== GBAS, Glioblastoma amplified sequence, Bos taurus [Q3SWX4] ==

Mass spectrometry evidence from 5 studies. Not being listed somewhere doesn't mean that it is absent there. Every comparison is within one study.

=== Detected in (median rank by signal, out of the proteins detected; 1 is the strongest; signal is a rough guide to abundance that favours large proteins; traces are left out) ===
  cumulus cells | rank 480 of 2100 (1 study)
  skeletal muscle | rank 330 of 940 (1 study)
  oocytes | rank 450 of 840 (1 study)
  anterior pituitary | rank 2100 of 3800 (1 study)
  testis | rank 2600 of 4400 (1 study)